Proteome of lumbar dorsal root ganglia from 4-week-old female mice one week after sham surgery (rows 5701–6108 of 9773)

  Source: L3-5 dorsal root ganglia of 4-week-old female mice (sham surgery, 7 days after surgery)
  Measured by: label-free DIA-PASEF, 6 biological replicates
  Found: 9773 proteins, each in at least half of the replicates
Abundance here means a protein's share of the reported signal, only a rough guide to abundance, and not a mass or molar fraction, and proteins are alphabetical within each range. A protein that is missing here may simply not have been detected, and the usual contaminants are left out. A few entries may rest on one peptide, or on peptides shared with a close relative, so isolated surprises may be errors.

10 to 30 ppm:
  Aaas
  Aagab
  Aasdhppt
  Abcb10
  Abhd3
  Adal
  Adck5
  Ag2
  Agt
  Aif1
  Ak4
  Akt1s1
  Akt2
  Aldh16a1
  Aldh1b1
  Aldh1l2
  Alg14
  Alg6
  Amn1
  Apba2
  Apbb1
  Apoc3
  Arhgef10l
  Arl6ip4
  Asap2
  Atp13a2
  Atp7a
  Atrnl1
  Azgp1
  B4galnt1
  Bdnf
  Birc2
  Borcs6
  Brix1
  Brms1l
  C1qa
  C1qtnf5
  C2cd5
  C2cd6
  Cabp1
  Camsap1
  Caps2
  Casd1
  Casp12
  Ccdc134
  Ccdc160
  Ccdc43
  Cchcr1
  Cdc40
  Cdk16/Cdk17/Cdk18
  Cdk17
  Cdk4
  Cdk7
  Cdkn2c
  Cdr2
  Ceacam1
  Celf3/Celf6
  Cep164
  Cep68
  Cep97
  Cers6
  Ces2c/Ces2e
  Cfap298
  Chadl
  Champ1
  Chga
  Chka
  Chst10
  Ciao2b
  Clcn5
  Cldn5
  Cldnd1
  Cnnm4
  Cnot7
  Cobl
  Commd10
  Commd4
  Commd6
  Coq4
  Coq7
  Cpn1
  Crebbp/Ep300
  Ctdspl2
  Cuedc1
  Cyp2d11
  Cyp46a1
  Cyth2
  Dbndd2
  Dcaf11
  Dcun1d4
  Dcun1d5
  Dennd3
  Dennd6b
  Depdc5
  Dera
  Dgcr8
  Dhx8
  Dipk2a
  Dlg5
  Dmac1
  Dnajc24
  Dnajc30
  Dohh
  Dstyk
  Dusp26
  Ebf1/Ebf2/Ebf3/…
  Edem3
  Ei24
  Elapor1
  Emc6
  Epb41l4b
  Ephb6
  Erbin
  Exd2
  Exoc6
  Exosc10
  Exosc4
  Exosc8
  Fahd1
  Fbp2
  Fbxo10
  Fbxw8
  Fermt3
  Filip1
  Flvcr1
  Focad
  Fosl1
  Fut11
  Fyco1
  Galnt16
  Gdpd5
  Gdpgp1
  Ggta1
  Gldn
  Gpat3
  Gprasp1
  Gpx8
  Gria2/Gria3/Gria4
  Gria4
  Grin1
  Grk6
  Gstm3
  Gtf2b
  Gtf2f1
  Gvin1
  Hcls1
  Hdac11
  Hddc2
  Homer2
  Homer3
  Ica
  Iffo1
  Ift80
  Igf2bp2
  Igfbp6
  Ighm
  Ikbkg
  Il31ra
  Ipo8
  Irf2bp2/Irf2bpl
  Isl1/Isl2
  Isl2
  Isy1
  Jam2
  Josd2
  Kcnip3
  Kcnmb1
  Kcnt1
  Kdelr1/Kdelr2
  Kdm3b
  Kif28p
  Krr1
  Leprot
  Lhpp
  Lrrc49
  Lrrc75a
  Lrrfip1
  Lrrk2
  Lsg1
  Lurap1
  Ly6c1
  Lynx1
  Lztr1
  Map3k15/Map3k5
  Map3k2
  Map3k5
  Mcm5
  Mcrs1
  Mcur1
  Mdm1
  Mef2a/Mef2d
  Mfsd5
  Mief1
  Minpp1
  Mki67
  Mob3b
  Mon1b
  Mrgprf
  Mrps18c
  Mrps33
  Mtg1
  Mthfd2
  Mthfsd
  Mto1
  Mtpap
  Mtrr
  Mypn/Palld
  Ncbp3
  Nck2
  Nelfa
  Nifk
  Nkrf
  Notch2
  Npnt
  Nprl2
  Nprl3
  Nr2c2
  Nr3c1
  Nras
  Nrf1
  Nsd3
  Nsg1
  Nsun4
  Nt5m
  Ntn1
  Ntpcr
  Nup43
  Nup58
  Oasl2
  Ogfod1
  Ormdl3
  Pak4
  Palm2
  Parp9
  Patj
  Pbrm1
  Pcif1
  Pcmtd1
  Pcsk2
  Pdgfra
  Pdlim7
  Pdpn
  Pdxp
  Pex13
  Pex6
  Phactr1
  Pid1
  Pik3c2a
  Pik3ca
  Pik3r2
  Pisd
  Plcd4
  Plcl1
  Pld1
  Plekhm2
  Plin2
  Plxdc1
  Pnpla7
  Podn
  Polr1d
  Pon1
  Pop4
  Ppil3
  Ppil4
  Ppp1r13b
  Ppp2r5a
  Prelid1
  Prkaa2
  Prkx
  Psen1
  Psme3ip1
  Ptpn21
  Ptpn4
  Ptrh1
  Pus7
  Radil
  Ralgps2
  Rasgrf2
  Rasip1
  Rbm15b
  Rbm33
  Rdh13
  Reck
  Renbp
  Retreg1
  Rfc2
  Rhbdf1
  Rin3
  Rnf7
  Rpf1
  Rps6kb2
  Rpusd4
  Rtf1
  Rtf2
  Samd4b
  Scara3
  Sec14l1
  Sec14l4
  Sema4f
  Senp3
  Serf2
  Serinc3
  Serpinb8
  Sgip1
  Sgsm3
  Sh3bp1
  Shc4
  Shpk
  Sidt2
  Siglec1
  Sik3
  Sin3a
  Slc22a23
  Slc25a42
  Slc29a2
  Slc30a1
  Slc45a1
  Slc66a3
  Slco3a1
  Slit1
  Smim13
  Smndc1
  Snrnp27
  Snx15
  Snx8
  Spacdr
  Spast
  Spire1
  Ssh3
  Stard4
  Stk26
  Strada
  Stx1a
  Suco
  Tapbpl
  Tcn2
  Terb1
  Thoc5
  Timm8a1
  Timm8b
  Timp3
  Tk2
  Tmcc2
  Tmem100
  Tmem167a
  Tmem168
  Tmem209
  Tmem231
  Tmem263
  Tmlhe
  Tmprss5
  Tp53rkb
  Tpgs1
  Tpgs2
  Tppp2/Tppp3
  Tprkb
  Traf3
  Trappc2
  Trim9
  Trmt10c
  Trpc4ap
  Trrap
  Tsc22d3
  Ttc39a
  Ttc9c
  Tulp3
  Txnrd3
  Ube3b
  Ubtd2
  Uhrf2
  Unc50
  Urgcp
  Urm1
  Usp16
  Usp20
  Usp38
  Usp46
  Usp6nl
  Vav2
  Vav3
  Virma
  Vnn1
  Vwa7
  Wars2
  Wipf2
  Wipf3
  Wls
  Wwp2
  Xpo4
  Xpo6
  Xxylt1
  Yif1a
  Ypel5
  Ythdc1
  Zc3hc1
  Zcrb1
  Zdhhc13
  Zfhx4
  Zfp292
  Zfyve19
  Zfyve21
  Zhx2
  Zhx3
  Znf385a
  Znf532
  Znf592
  Znf593
  Znf711